Mus musculus Ccdc181 – Coiled-coil domain-containing protein 181

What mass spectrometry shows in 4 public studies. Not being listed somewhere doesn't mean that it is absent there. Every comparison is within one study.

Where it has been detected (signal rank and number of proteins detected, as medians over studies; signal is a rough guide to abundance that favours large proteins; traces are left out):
round spermatids | rank 3400 of 7000 (1 study)
testis | rank 3900 of 8400 (1 study)

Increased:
round spermatids vs late diplotene spermatocytes — sorted male germ cells from mouse testis — 2.5× (n=3)

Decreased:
NHWD870 (4 mg/kg, 3 weeks) vs untreated — testis of six-week-old male C57 mice — 1.9× (n=3)
Stra8-Cre Rnu11 (U11 snRNA) knockout vs control — testes of postnatal day 14 mice — 1.9× (n=3)